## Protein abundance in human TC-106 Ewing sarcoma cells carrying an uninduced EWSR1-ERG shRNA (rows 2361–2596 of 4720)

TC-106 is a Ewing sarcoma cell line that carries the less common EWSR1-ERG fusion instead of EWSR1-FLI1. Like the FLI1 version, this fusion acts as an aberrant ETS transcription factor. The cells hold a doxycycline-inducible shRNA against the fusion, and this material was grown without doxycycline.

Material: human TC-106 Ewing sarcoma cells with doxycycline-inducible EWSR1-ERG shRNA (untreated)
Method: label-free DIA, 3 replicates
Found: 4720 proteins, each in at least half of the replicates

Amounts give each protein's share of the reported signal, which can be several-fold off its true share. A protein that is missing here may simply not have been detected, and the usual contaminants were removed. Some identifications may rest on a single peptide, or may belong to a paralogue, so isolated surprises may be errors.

| rank | gene | name | share (ppm) |
| --- | --- | --- | --- |
| 2361 | PCIF1 | mRNA (2'-O-methyladenosine-N(6)-)-methyltransferase | 36 |
| 2362 | POGZ | Pogo transposable element with ZNF domain | 36 |
| 2363 | RPS6KB1 | Ribosomal protein S6 kinase beta-1 | 36 |
| 2364 | STX12 | Syntaxin-12 | 36 |
| 2365 | NRBP1 | Nuclear receptor-binding protein | 36 |
| 2366 | RAB34 | Ras-related protein Rab-34 | 36 |
| 2367 | GLB1 | Beta-galactosidase | 36 |
| 2368 | BPI | Bactericidal permeability-increasing protein | 36 |
| 2369 | OSBPL9 | Oxysterol-binding protein-related protein 9 | 36 |
| 2370 | VAMP3 | Vesicle-associated membrane protein 3 | 36 |
| 2371 | INPPL1 | Phosphatidylinositol 3,4,5-trisphosphate 5-phosphatase 2 | 36 |
| 2372 | TLE3 | Transducin-like enhancer protein 3 | 36 |
| 2373 | YTHDC1 | YTH domain-containing protein 1 | 36 |
| 2374 | GAPDHS | Glyceraldehyde-3-phosphate dehydrogenase, testis-specific | 36 |
| 2375 | EXOSC7 | Exosome complex component RRP42 | 36 |
| 2376 | EFHD1 | EF-hand domain-containing protein D1 | 36 |
| 2377 | ADI1 | Acireductone dioxygenase | 36 |
| 2378 | PITRM1 | Presequence protease, mitochondrial | 36 |
| 2379 | APPL1 | DCC-interacting protein 13-alpha | 36 |
| 2380 | TMED7 | Transmembrane emp24 domain-containing protein 7 | 36 |
| 2381 | CELF1 | CUGBP Elav-like family member 1 | 36 |
| 2382 | VPS25 | Vacuolar protein-sorting-associated protein 25 | 36 |
| 2383 | CRYZ | Quinone oxidoreductase | 36 |
| 2384 | PWP1 | Periodic tryptophan protein 1 homolog | 35 |
| 2385 | ELAC2 | Zinc phosphodiesterase ELAC protein 2 | 35 |
| 2386 | CEP290 | Centrosomal protein of 290 kDa | 35 |
| 2387 | GMNN | Geminin | 35 |
| 2388 | CHD1 | Chromodomain-helicase-DNA-binding protein 1 | 35 |
| 2389 | ACAP2 | Arf-GAP with coiled-coil, ANK repeat and PH domain-containing protein 2 | 35 |
| 2390 | MFF | Mitochondrial fission factor | 35 |
| 2391 | PBRM1 | Protein polybromo-1 | 35 |
| 2392 | GPX8 | Probable glutathione peroxidase 8 | 35 |
| 2393 | CFDP1 | Craniofacial development protein 1 | 35 |
| 2394 | CDC123 | Translation initiation factor eIF2 assembly protein | 35 |
| 2395 | SLU7 | Pre-mRNA-splicing factor SLU7 | 35 |
| 2396 | COL6A1 | Collagen alpha-1(VI) chain | 35 |
| 2397 | EXOC6 | Exocyst complex component 6 | 35 |
| 2398 | SHROOM3 | Protein Shroom3 | 35 |
| 2399 | ROCK2 | Rho-associated protein kinase 2 | 35 |
| 2400 | ACTR1B | Beta-centractin | 35 |
| 2401 | TRAM1 | Translocating chain-associated membrane protein 1 | 35 |
| 2402 | GSTK1 | Glutathione S-transferase kappa 1 | 35 |
| 2403 | NCOA6 | Nuclear receptor coactivator 6 | 35 |
| 2404 | INTS3 | Integrator complex subunit 3 | 35 |
| 2405 | CLINT1 | Clathrin interactor 1 | 35 |
| 2406 | CCDC80 | Coiled-coil domain-containing protein 80 | 35 |
| 2407 | AFG2B | ATPase family gene 2 protein homolog B | 35 |
| 2408 | ZNF622 | Cytoplasmic 60S subunit biogenesis factor ZNF622 | 35 |
| 2409 | PDPR | Pyruvate dehydrogenase phosphatase regulatory subunit, mitochondrial | 34 |
| 2410 | AK5 | Adenylate kinase isoenzyme 5 | 34 |
| 2411 | CGN | Cingulin | 34 |
| 2412 | ANAPC1 | Anaphase-promoting complex subunit 1 | 34 |
| 2413 | HSDL1 | Inactive hydroxysteroid dehydrogenase-like protein 1 | 34 |
| 2414 | IRF2BP2 | Interferon regulatory factor 2-binding protein 2 | 34 |
| 2415 | MTX2 | Metaxin-2 | 34 |
| 2416 | PRKCA | Protein kinase C alpha type | 34 |
| 2417 | ELMO1 | Engulfment and cell motility protein 1 | 34 |
| 2418 | LARP7 | La-related protein 7 | 34 |
| 2419 | MRPS23 | Small ribosomal subunit protein mS23 | 34 |
| 2420 | ITPR1 | Inositol 1,4,5-trisphosphate-gated calcium channel ITPR1 | 34 |
| 2421 | CCDC124 | Coiled-coil domain-containing protein 124 | 34 |
| 2422 | SNAP23 | Synaptosomal-associated protein 23 | 34 |
| 2423 | PML | Protein PML | 34 |
| 2424 | JMJD6 | Bifunctional arginine demethylase and lysyl-hydroxylase JMJD6 | 34 |
| 2425 | ATG3 | Ubiquitin-like-conjugating enzyme ATG3 | 34 |
| 2426 | CPT1A | Carnitine O-palmitoyltransferase 1, liver isoform | 34 |
| 2427 | POLR1G | DNA-directed RNA polymerase I subunit RPA34 | 34 |
| 2428 | PPIG | Peptidyl-prolyl cis-trans isomerase G | 34 |
| 2429 | HMMR | Hyaluronan mediated motility receptor | 34 |
| 2430 | GNAI1 | Guanine nucleotide-binding protein G(i) subunit alpha-1 | 34 |
| 2431 | GATAD2A | Transcriptional repressor p66-alpha | 34 |
| 2432 | LONP2 | Lon protease homolog 2, peroxisomal | 34 |
| 2433 | DHX40 | Probable ATP-dependent RNA helicase DHX40 | 34 |
| 2434 | HPDL | 4-hydroxyphenylpyruvate dioxygenase-like protein | 34 |
| 2435 | VPS4A | Vacuolar protein sorting-associated protein 4A | 33 |
| 2436 | EIF2B2 | Translation initiation factor eIF2B subunit beta | 33 |
| 2437 | LEMD3 | Inner nuclear membrane protein Man1 | 33 |
| 2438 | NUBP2 | Cytosolic Fe-S cluster assembly factor NUBP2 | 33 |
| 2439 | DHX36 | ATP-dependent DNA/RNA helicase DHX36 | 33 |
| 2440 | ESF1 | ESF1 homolog | 33 |
| 2441 | ARHGAP30 | Rho GTPase-activating protein 30 | 33 |
| 2442 | ZNF385A | Zinc finger protein 385A | 33 |
| 2443 | FAM162A | Protein FAM162A | 33 |
| 2444 | IVNS1ABP | Influenza virus NS1A-binding protein | 33 |
| 2445 | ZG16B | Pancreatic adenocarcinoma up-regulated factor | 33 |
| 2446 | ZC3HAV1L | Zinc finger CCCH-type antiviral protein 1-like | 33 |
| 2447 | GPHN | Gephyrin | 33 |
| 2448 | TMED5 | Transmembrane emp24 domain-containing protein 5 | 33 |
| 2449 | NELFB | Negative elongation factor B | 33 |
| 2450 | CUL4A | Cullin-4A | 33 |
| 2451 | KYAT3 | Kynurenine--oxoglutarate transaminase 3 | 33 |
| 2452 | CWC25 | Pre-mRNA-splicing factor CWC25 homolog | 33 |
| 2453 | TRRAP | Transformation/transcription domain-associated protein | 33 |
| 2454 | PRIM1 | DNA primase small subunit | 33 |
| 2455 | NIBAN2 | Protein Niban 2 | 33 |
| 2456 | ATP11C | Phospholipid-transporting ATPase IG | 33 |
| 2457 | FKBP9 | Peptidyl-prolyl cis-trans isomerase FKBP9 | 33 |
| 2458 | ARMCX3 | Armadillo repeat-containing X-linked protein 3 | 33 |
| 2459 | DDI2 | Protein DDI1 homolog 2 | 33 |
| 2460 | GIPC1 | PDZ domain-containing protein GIPC1 | 33 |
| 2461 | QPRT | Nicotinate-nucleotide pyrophosphorylase [carboxylating] | 33 |
| 2462 | MICALL2 | MICAL-like protein 2 | 33 |
| 2463 | OCIAD2 | OCIA domain-containing protein 2 | 32 |
| 2464 | QKI | KH domain-containing RNA-binding protein QKI | 32 |
| 2465 | CAV2 | Caveolin-2 | 32 |
| 2466 | RCN3 | Reticulocalbin-3 | 32 |
| 2467 | HMOX2 | Heme oxygenase 2 | 32 |
| 2468 | DDR2 | Discoidin domain-containing receptor 2 | 32 |
| 2469 | MRPL47 | Large ribosomal subunit protein uL29m | 32 |
| 2470 | ATP6V1H | V-type proton ATPase subunit H | 32 |
| 2471 | MICALL1 | MICAL-like protein 1 | 32 |
| 2472 | CCNB1 | G2/mitotic-specific cyclin-B1 | 32 |
| 2473 | LARP4 | La-related protein 4 | 32 |
| 2474 | PRKAR2A | cAMP-dependent protein kinase type II-alpha regulatory subunit | 32 |
| 2475 | ASAH1 | Acid ceramidase | 32 |
| 2476 | PDE3A | cGMP-inhibited 3',5'-cyclic phosphodiesterase 3A | 32 |
| 2477 | NSMCE3 | Non-structural maintenance of chromosomes element 3 homolog | 32 |
| 2478 | RHEB | GTP-binding protein Rheb | 32 |
| 2479 | SMN1 | Survival motor neuron protein | 32 |
| 2480 | DRAP1 | Dr1-associated corepressor | 32 |
| 2481 | NELFCD | Negative elongation factor C/D | 32 |
| 2482 | FAHD1 | Oxaloacetate tautomerase FAHD1, mitochondrial | 32 |
| 2483 | MRPL21 | Large ribosomal subunit protein bL21m | 32 |
| 2484 | ARL8B | ADP-ribosylation factor-like protein 8B | 32 |
| 2485 | PHF14 | PHD finger protein 14 | 32 |
| 2486 | ADPGK | ADP-dependent glucokinase | 32 |
| 2487 | DNMT3A | DNA (cytosine-5)-methyltransferase 3A | 32 |
| 2488 | MRPS18A | Large ribosomal subunit protein mL66 | 32 |
| 2489 | AHCYL1 | S-adenosylhomocysteine hydrolase-like protein 1 | 32 |
| 2490 | TMEM126A | Transmembrane protein 126A | 32 |
| 2491 | PDCL3 | Phosducin-like protein 3 | 32 |
| 2492 | RLIG1 | RNA ligase 1 | 32 |
| 2493 | TMEM165 | Putative divalent cation/proton antiporter TMEM165 | 32 |
| 2494 | ATAD1 | Outer mitochondrial transmembrane helix translocase | 32 |
| 2495 | GBA1 | Lysosomal acid glucosylceramidase | 32 |
| 2496 | SAFB2 | Scaffold attachment factor B2 | 32 |
| 2497 | ENSA | Alpha-endosulfine | 31 |
| 2498 | ZC3H4 | Zinc finger CCCH domain-containing protein 4 | 31 |
| 2499 | IPO8 | Importin-8 | 31 |
| 2500 | NGDN | Neuroguidin | 31 |
| 2501 | RBM34 | RNA-binding protein 34 | 31 |
| 2502 | PMM2 | Phosphomannomutase 2 | 31 |
| 2503 | TUBB2B | Tubulin beta-2B chain | 31 |
| 2504 | RAB5A | Ras-related protein Rab-5A | 31 |
| 2505 | STXBP2 | Syntaxin-binding protein 2 | 31 |
| 2506 | GLUL | Glutamine synthetase | 31 |
| 2507 | AGO2 | Protein argonaute-2 | 31 |
| 2508 | WDFY1 | WD repeat and FYVE domain-containing protein 1 | 31 |
| 2509 | MMUT | Methylmalonyl-CoA mutase, mitochondrial | 31 |
| 2510 | CPT2 | Carnitine O-palmitoyltransferase 2, mitochondrial | 31 |
| 2511 | PPIP5K2 | Inositol hexakisphosphate and diphosphoinositol-pentakisphosphate kinase 2 | 31 |
| 2512 | HGH1 | Protein HGH1 homolog | 31 |
| 2513 | MRPS28 | Small ribosomal subunit protein bS1m | 31 |
| 2514 | OXCT1 | Succinyl-CoA:3-ketoacid coenzyme A transferase 1, mitochondrial | 31 |
| 2515 | GABPA | GA-binding protein alpha chain | 31 |
| 2516 | PSMD9 | 26S proteasome non-ATPase regulatory subunit 9 | 31 |
| 2517 | NAB2 | NGFI-A-binding protein 2 | 31 |
| 2518 | GET4 | Golgi to ER traffic protein 4 homolog | 31 |
| 2519 | MSI2 | RNA-binding protein Musashi homolog 2 | 31 |
| 2520 | VAC14 | Protein VAC14 homolog | 31 |
| 2521 | DDAH2 | Putative hydrolase DDAH2 | 31 |
| 2522 | ZC3H18 | Zinc finger CCCH domain-containing protein 18 | 31 |
| 2523 | EHD1 | EH domain-containing protein 1 | 31 |
| 2524 | PRXL2A | Peroxiredoxin-like 2A | 31 |
| 2525 | UACA | Uveal autoantigen with coiled-coil domains and ankyrin repeats | 31 |
| 2526 | MIPEP | Mitochondrial intermediate peptidase | 31 |
| 2527 | GMDS | GDP-mannose 4,6 dehydratase | 31 |
| 2528 | SLC7A11 | Cystine/glutamate transporter | 31 |
| 2529 | EXOC7 | Exocyst complex component 7 | 31 |
| 2530 | DCAF13 | DDB1- and CUL4-associated factor 13 | 31 |
| 2531 | NDUFB4 | NADH dehydrogenase [ubiquinone] 1 beta subcomplex subunit 4 | 31 |
| 2532 | NEMF | Ribosome quality control complex subunit NEMF | 31 |
| 2533 | TIGAR | Fructose-2,6-bisphosphatase TIGAR | 31 |
| 2534 | GMFB | Glia maturation factor beta | 31 |
| 2535 | IDH3G | Isocitrate dehydrogenase [NAD] subunit gamma, mitochondrial | 31 |
| 2536 | BLVRA | Biliverdin reductase A | 31 |
| 2537 | SLC16A1 | Monocarboxylate transporter 1 | 31 |
| 2538 | ILKAP | Integrin-linked kinase-associated serine/threonine phosphatase 2C | 30 |
| 2539 | BCS1L | Mitochondrial chaperone BCS1 | 30 |
| 2540 | PON2 | Serum paraoxonase/arylesterase 2 | 30 |
| 2541 | ASCC1 | Activating signal cointegrator 1 complex subunit 1 | 30 |
| 2542 | EIF4EBP1 | Eukaryotic translation initiation factor 4E-binding protein 1 | 30 |
| 2543 | SH3GLB1 | Endophilin-B1 | 30 |
| 2544 | STING1 | Stimulator of interferon genes protein | 30 |
| 2545 | SNRPB | Small nuclear ribonucleoprotein-associated proteins B and B' | 30 |
| 2546 | SMG8 | Nonsense-mediated mRNA decay factor SMG8 | 30 |
| 2547 | VPS13A | Intermembrane lipid transfer protein VPS13A | 30 |
| 2548 | UBR7 | Putative E3 ubiquitin-protein ligase UBR7 | 30 |
| 2549 | POLA2 | DNA polymerase alpha subunit B | 30 |
| 2550 | AKAP13 | A-kinase anchor protein 13 | 30 |
| 2551 | CLEC3B | Tetranectin | 30 |
| 2552 | SLC4A1AP | Kanadaptin | 30 |
| 2553 | HIRIP3 | HIRA-interacting protein 3 | 30 |
| 2554 | ARPP19 | cAMP-regulated phosphoprotein 19 | 30 |
| 2555 | STAMBP | STAM-binding protein | 30 |
| 2556 | MRPL58 | Large ribosomal subunit protein mL62 | 30 |
| 2557 | LARS2 | Leucine--tRNA ligase, mitochondrial | 30 |
| 2558 | NUP188 | Nucleoporin NUP188 | 30 |
| 2559 | NDUFA2 | NADH dehydrogenase [ubiquinone] 1 alpha subcomplex subunit 2 | 30 |
| 2560 | LSM1 | U6 snRNA-associated Sm-like protein LSm1 | 30 |
| 2561 | PRH1 | Salivary acidic proline-rich phosphoprotein 1/2 | 30 |
| 2562 | ARFIP1 | Arfaptin-1 | 30 |
| 2563 | TFCP2 | Alpha-globin transcription factor CP2 | 30 |
| 2564 | STOM | Stomatin | 29 |
| 2565 | MAN1A2 | Mannosyl-oligosaccharide 1,2-alpha-mannosidase IB | 29 |
| 2566 | KIF2C | Kinesin-like protein KIF2C | 29 |
| 2567 | NOC3L | Nucleolar complex protein 3 homolog | 29 |
| 2568 | NUDT4 | Diphosphoinositol polyphosphate phosphohydrolase 2 | 29 |
| 2569 | KAT7 | Histone acetyltransferase KAT7 | 29 |
| 2570 | HSD17B11 | Estradiol 17-beta-dehydrogenase 11 | 29 |
| 2571 | PLCB3 | 1-phosphatidylinositol 4,5-bisphosphate phosphodiesterase beta-3 | 29 |
| 2572 | UBXN7 | UBX domain-containing protein 7 | 29 |
| 2573 | FNDC3A | Fibronectin type-III domain-containing protein 3A | 29 |
| 2574 | FBN2 | Fibrillin-2 | 29 |
| 2575 | PDXDC1 | Pyridoxal-dependent decarboxylase domain-containing protein 1 | 29 |
| 2576 | BID | BH3-interacting domain death agonist | 29 |
| 2577 | SUPV3L1 | ATP-dependent RNA helicase SUPV3L1, mitochondrial | 29 |
| 2578 | UBAP2 | Ubiquitin-associated protein 2 | 29 |
| 2579 | SLC27A4 | Long-chain fatty acid transport protein 4 | 29 |
| 2580 | POLRMT | DNA-directed RNA polymerase, mitochondrial | 29 |
| 2581 | ISOC1 | Isochorismatase domain-containing protein 1 | 29 |
| 2582 | KIFBP | KIF-binding protein | 29 |
| 2583 | GPKOW | G-patch domain and KOW motifs-containing protein | 29 |
| 2584 | CYP4F22 | Ultra-long-chain fatty acid omega-hydroxylase | 29 |
| 2585 | CBR3 | Carbonyl reductase [NADPH] 3 | 29 |
| 2586 | SSR3 | Translocon-associated protein subunit gamma | 29 |
| 2587 | TIA1 | Cytotoxic granule associated RNA binding protein TIA1 | 29 |
| 2588 | KMT2C | Histone-lysine N-methyltransferase 2C | 29 |
| 2589 | CCND1 | G1/S-specific cyclin-D1 | 29 |
| 2590 | GTF3C3 | General transcription factor 3C polypeptide 3 | 29 |
| 2591 | MRPL9 | Large ribosomal subunit protein bL9m | 29 |
| 2592 | PHAX | Phosphorylated adapter RNA export protein | 29 |
| 2593 | PRKAG1 | 5'-AMP-activated protein kinase subunit gamma-1 | 29 |
| 2594 | PSMF1 | Proteasome inhibitor PI31 subunit | 29 |
| 2595 | LMO7 | LIM domain only protein 7 | 29 |
| 2596 | METTL13 | eEF1A lysine and N-terminal methyltransferase | 29 |